Title: Sus scrofa KANK3 (KN motif and ankyrin repeat domains 3)

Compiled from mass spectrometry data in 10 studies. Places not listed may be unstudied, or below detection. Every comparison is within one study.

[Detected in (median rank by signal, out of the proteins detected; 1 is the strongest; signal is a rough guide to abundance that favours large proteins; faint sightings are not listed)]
• lung [rank 580 of 2800 (2 studies, 100 to 1100)]
• glomerulus [rank 610 of 1400 (1 study)]
• lung [rank 1100 of 4200 (2 studies, 800 to 1400)]
• lung lower lobe [rank 1200 of 3200 (1 study)]
• left ventricle [rank 1600 of 5000 (1 study)]
• right ventricle [rank 1700 of 5000 (1 study)]
• lung upper lobe [rank 1300 of 2900 (1 study)]
• endometrium [rank 1800 of 5100 (1 study)]
• left atrium [rank 1900 of 5200 (1 study)]
• right atrium [rank 1900 of 5200 (1 study)]
• longissimus dorsi muscle [rank 2300 of 5100 (1 study)]
• pancreas [rank 4800 of 6900 (1 study)]